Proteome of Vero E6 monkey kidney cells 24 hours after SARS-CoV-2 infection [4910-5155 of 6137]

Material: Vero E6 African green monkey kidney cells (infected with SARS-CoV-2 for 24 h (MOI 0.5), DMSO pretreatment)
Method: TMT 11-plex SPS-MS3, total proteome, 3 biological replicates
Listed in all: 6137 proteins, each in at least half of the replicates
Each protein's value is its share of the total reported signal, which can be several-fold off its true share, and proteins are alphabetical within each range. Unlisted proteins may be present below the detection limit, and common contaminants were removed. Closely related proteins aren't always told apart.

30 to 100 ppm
A0A0D9QVJ1 (Uncharacterized protein); A0A0D9R114 (Ubiquitin carboxyl-terminal hydrolase 32); A0A0D9R4B9 (NAD(P)-bd_dom domain-containing protein); A0A0D9RC20 (Annexin); A0A0D9RJH6 (Thiolase N-terminal domain-containing protein); A0A0D9RK27 (RING-type domain-containing protein); A0A0D9RQ80 (K Homology domain-containing protein); A0A0D9RR70 (AAA_11 domain-containing protein); A0A0D9S1B2 (RING-type E3 ubiquitin transferase BRCA1); A0A0D9S956 (PINc domain-containing protein).
ABHD10 (Abhydrolase domain containing 10); ACSL5 (Acyl-CoA synthetase long chain family member 5); ADPRH (ADP-ribosylarginine hydrolase); AK6 (Adenylate kinase isoenzyme 6); ANKRD13A (Ankyrin repeat domain 13A); APBB1IP (Amyloid beta precursor protein binding family B member 1 interacting protein); ARHGAP12 (Rho GTPase activating protein 12); ARHGEF17 (Rho guanine nucleotide exchange factor 17); ARHGEF18 (Rho/Rac guanine nucleotide exchange factor 18); ARID2 (AT-rich interaction domain 2).
ARL14EP (ADP ribosylation factor like GTPase 14 effector protein); ATL1 (Atlastin GTPase 1); ATP2B3 (Calcium-transporting ATPase); ATP7A (ATPase copper transporting alpha); ATPAF2 (ATP synthase mitochondrial F1 complex assembly factor 2); ATXN3L (Ataxin 3 like); B3GAT3 (Galactosylgalactosylxylosylprotein 3-beta-glucuronosyltransferase); BAP1 (Ubiquitin carboxyl-terminal hydrolase); BCCIP (BRCA2 and CDKN1A interacting protein); BCLAF3 (BCLAF1 and THRAP3 family member 3).
BIN3 (Bridging integrator 3); BOD1L1 (Biorientation of chromosomes in cell division 1 like 1); BORCS6 (BLOC-1 related complex subunit 6); BRAT1 (BRCA1 associated ATM activator 1); BUB1 (BUB1 mitotic checkpoint serine/threonine kinase); C15orf40 (Chromosome 15 open reading frame 40); C16orf58 (Chromosome 16 open reading frame 58); C18orf21 (Chromosome 18 open reading frame 21); CCDC117 (Coiled-coil domain containing 117); CCDC127 (Coiled-coil domain containing 127).
CCDC138 (Coiled-coil domain containing 138); CCDC186 (Coiled-coil domain containing 186); CDC40 (Cell division cycle 40); CDK17 (Cyclin dependent kinase 17); CDK5RAP2 (CDK5 regulatory subunit associated protein 2); CDKAL1 (CDK5 regulatory subunit associated protein 1 like 1); CDYL (Chromodomain Y like); CEP97 (Centrosomal protein 97); CEPT1 (Choline/ethanolamine phosphotransferase 1); CGREF1 (Cell growth regulator with EF-hand domain 1).
CHCHD5 (Coiled-coil-helix-coiled-coil-helix domain containing 5); CLMN (Calmin); CMC2 (COX assembly mitochondrial protein); CNOT6L (CCR4-NOT transcription complex subunit 6 like); CNOT7 (CCR4-NOT transcription complex subunit 7); COL4A2 (Collagen type IV alpha 2 chain); COQ4 (Ubiquinone biosynthesis protein COQ4 homolog, mitochondrial); CPT1A (Carnitine palmitoyltransferase 1A); CTU2 (Cytoplasmic tRNA 2-thiolation protein 2); CUTA (CutA divalent cation tolerance homolog).
CUX1 (Homeobox protein cut-like); CYC1 (Cytochrome c1); CYP27A1 (Cytochrome P450 family 27 subfamily A member 1); DAXX (Death domain associated protein); DCP1B (Decapping mRNA 1B); DDX55 (RNA helicase); DEGS1 (Delta 4-desaturase, sphingolipid 1); DENND6A (DENN domain containing 6A); DHRS7 (Dehydrogenase/reductase 7); DNAJC25 (DnaJ heat shock protein family (Hsp40) member C25).
DOHH (Deoxyhypusine hydroxylase); DPM1 (Dolichol-phosphate mannosyltransferase subunit 1); DUS1L (Dihydrouridine synthase 1 like); E2F4 (E2F transcription factor 4); EPN2 (Epsin 2); ERBIN (Erbb2 interacting protein); ETAA1 (ETAA1 activator of ATR kinase); ETNK1 (Ethanolamine kinase 1); FGFR1OP2 (FGFR1 oncogene partner 2); FLAD1 (FAD synthase).
FLVCR1 (Feline leukemia virus subgroup C cellular receptor 1); FTCD (Formimidoyltransferase cyclodeaminase); GDF15 (Growth differentiation factor 15); GGT7 (Gamma-glutamyltransferase 7); GINS1 (GINS complex subunit 1); GLIPR2 (GLI pathogenesis related 2); GPBP1 (GC-rich promoter binding protein 1); GPN3 (GPN-loop GTPase 3); GPNMB (Glycoprotein nmb); GPRASP2 (G protein-coupled receptor associated sorting protein 2).
GXYLT1 (Glucoside xylosyltransferase 1); HARS2 (Histidyl-tRNA synthetase 2, mitochondrial); HAUS6 (HAUS augmin like complex subunit 6); HAUS7 (HAUS augmin like complex subunit 7); HDDC3 (HD domain containing 3); HDHD3 (Haloacid dehalogenase like hydrolase domain containing 3); HEATR5A (HEAT repeat containing 5A); HEATR5B (HEAT repeat containing 5B); HELZ (Helicase with zinc finger); HIRA (Protein HIRA).
HMCES (Abasic site processing protein HMCES); HMGN5 (High mobility group nucleosome binding domain 5); HPF1 (Histone PARylation factor 1); HTRA2 (HtrA serine peptidase 2); IFT172 (Intraflagellar transport 172); IFT88 (Intraflagellar transport 88); IL18 (Interleukin-18); ILRUN (Inflammation and lipid regulator with UBA-like and NBR1-like domains); INIP (INTS3 and NABP interacting protein); INTS13 (Integrator complex subunit 13).
IQCE (IQ motif containing E); IRAK1 (Interleukin 1 receptor associated kinase 1); IRF5 (Interferon regulatory factor 5); ITGA6 (Integrin subunit alpha 6); KANSL3 (KAT8 regulatory NSL complex subunit 3); KDM2A (Lysine demethylase 2A); KDM5D (Lysine demethylase 5D); KIAA2013 (KIAA2013); L3MBTL2 (L3MBTL histone methyl-lysine binding protein 2); LEO1 (LEO1 homolog, Paf1/RNA polymerase II complex component).
LIG4 (DNA ligase); LLGL2 (LLGL scribble cell polarity complex component 2); LRIF1 (Ligand dependent nuclear receptor interacting factor 1); LYSMD2 (LysM domain containing 2); MAGED1 (MAGE family member D1); MAGI3 (Membrane associated guanylate kinase, WW and PDZ domain containing 3); MAP2K4 (Mitogen-activated protein kinase kinase 4); MAP7 (Microtubule associated protein 7); MBLAC2 (Metallo-beta-lactamase domain containing 2); MCAM (Melanoma cell adhesion molecule).
MCAT (Malonyl-CoA-acyl carrier protein transacylase); MED13 (Mediator of RNA polymerase II transcription subunit 13); MED14 (Mediator complex subunit 14); METTL14 (Methyltransferase like 14); METTL8 (Methyltransferase-like protein); MFSD4B (Major facilitator superfamily domain containing 4B); MINK1 (Misshapen like kinase 1); MIPEP (Mitochondrial intermediate peptidase); MOGS (Mannosyl-oligosaccharide glucosidase); MRM1 (Mitochondrial rRNA methyltransferase 1).
MRPS17 (Small ribosomal subunit protein uS17m); MRPS30 (Mitochondrial ribosomal protein S30); MTMR14 (Myotubularin related protein 14); MXRA7 (Matrix remodeling associated 7); NAA30 (N(alpha)-acetyltransferase 30, NatC catalytic subunit); NAB2 (NGFI-A binding protein 2); NAGLU (N-acetyl-alpha-glucosaminidase); NBEAL1 (Neurobeachin like 1); NCOA2 (Nuclear receptor coactivator); NDE1 (NudE neurodevelopment protein 1).
NDUFA13 (NADH:ubiquinone oxidoreductase subunit A13); NECTIN2 (Nectin cell adhesion molecule 2); NEK1 (NIMA related kinase 1); NELFCD (Negative elongation factor complex member C/D); NISCH (Nischarin); NPHP3 (TPR_REGION domain-containing protein); NSD3 (Nuclear receptor binding SET domain protein 3); NSMCE4A (Non-structural maintenance of chromosomes element 4); PAIP2B (Poly(A) binding protein interacting protein 2B); PARP14 (Poly [ADP-ribose] polymerase).
PDE4D (Phosphodiesterase); PHF8 (PHD finger protein 8); PIBF1 (Progesterone immunomodulatory binding factor 1); PIH1D1 (PIH1 domain containing 1); PIKFYVE (Phosphoinositide kinase, FYVE-type zinc finger containing); PLEKHG4 (Pleckstrin homology and RhoGEF domain containing G4); PLEKHH2 (Pleckstrin homology, MyTH4 and FERM domain containing H2); POGLUT1 (Protein O-glucosyltransferase 1); POLG2 (DNA polymerase gamma 2, accessory subunit); POLR2C (RNA polymerase II subunit C).
POLR2D (RNA polymerase II subunit D); PPP1R8 (Protein phosphatase 1 regulatory subunit 8); PRKAB2 (Protein kinase AMP-activated non-catalytic subunit beta 2); PRPF18 (Pre-mRNA processing factor 18); PRPS1L1 (Phosphoribosyl pyrophosphate synthetase 1 like 1); PRPS2 (Phosphoribosyl pyrophosphate synthetase 2); RAP2C (RAP2C, member of RAS oncogene family); RAVER2 (Ribonucleoprotein, PTB binding 2); RDH14 (Retinol dehydrogenase 14); RNASEH2C (Ribonuclease H2 subunit C).
RNF181 (Ring finger protein 181); RNPC3 (RNA binding region (RNP1, RRM) containing 3); RPUSD2 (RNA pseudouridine synthase domain containing 2); RRP1 (Ribosomal RNA processing 1); SBNO1 (Strawberry notch homolog 1); SCAF11 (SR-related CTD associated factor 11); SCAMP2 (Secretory carrier membrane protein 2); SCCPDH (Saccharopine dehydrogenase (putative)); SCRN2 (Secernin 2); SDR39U1 (Short chain dehydrogenase/reductase family 39U member 1).
SH3PXD2B (SH3 and PX domains 2B); SHFL (Shiftless antiviral inhibitor of ribosomal frameshifting); SIPA1L1 (Signal induced proliferation associated 1 like 1); SLC25A21 (Solute carrier family 25 member 21); SLC30A6 (Solute carrier family 30 member 6); SLC30A7 (Solute carrier family 30 member 7); SLC38A1 (Solute carrier family 38 member 1); SLC5A6 (Solute carrier family 5 member 6); SMG9 (SMG9 nonsense mediated mRNA decay factor); SPECC1 (Sperm antigen with calponin homology and coiled-coil domains 1).
SRSF12 (Serine and arginine rich splicing factor 12); STARD10 (StAR related lipid transfer domain containing 10); STARD7 (StAR related lipid transfer domain containing 7); STAT4 (Signal transducer and activator of transcription); SUOX (Sulfite oxidase); SUV39H2 (Histone-lysine N-methyltransferase); TAF1 (Transcription initiation factor TFIID subunit); TAF2 (TATA-box binding protein associated factor 2); TAOK2 (TAO kinase 2); TBCK (TBC1 domain containing kinase).
TENT2 (Terminal nucleotidyltransferase 2); TGFB2 (Transforming growth factor beta); TIMM22 (Translocase of inner mitochondrial membrane 22); TLK1 (Tousled like kinase 1); TMEM115 (Transmembrane protein 115); TMEM259 (Transmembrane protein 259); TOP3B (DNA topoisomerase); TPRG1L (Tumor protein p63 regulated 1 like); TRAPPC11 (Trafficking protein particle complex 11); TRIM11 (Tripartite motif containing 11).
TRIM3 (Tripartite motif containing 3); TRIM44 (Tripartite motif containing 44); TSEN2 (tRNA-splicing endonuclease subunit Sen2); TSTD1 (Thiosulfate sulfurtransferase like domain containing 1); TTC12 (Tetratricopeptide repeat domain 12); TTYH3 (Protein tweety homolog); TWF2 (Twinfilin actin binding protein 2); TXNIP (Thioredoxin interacting protein); TYW5 (tRNA-yW synthesizing protein 5); UBE3B (Ubiquitin protein ligase E3B).
UBE3C (Ubiquitin protein ligase E3C); UBQLN4 (Ubiquitin-like domain-containing protein); UBXN6 (UBX domain protein 6); ULK3 (Unc-51 like kinase 3); UPRT (Uracil phosphoribosyltransferase homolog); USF1 (Upstream transcription factor 1); USP42 (Ubiquitin specific peptidase 42); VIRMA (Vir like m6A methyltransferase associated); VRK3 (VRK serine/threonine kinase 3); WDR35 (WD repeat-containing protein 35).
WDR83 (WD repeat domain 83); XPO6 (Exportin 6); ZBTB14 (Zinc finger and BTB domain containing 14); ZFAND6 (Zinc finger AN1-type containing 6); ZNF24 (Zinc finger protein 24); ZNHIT6 (Zinc finger HIT-type containing 6).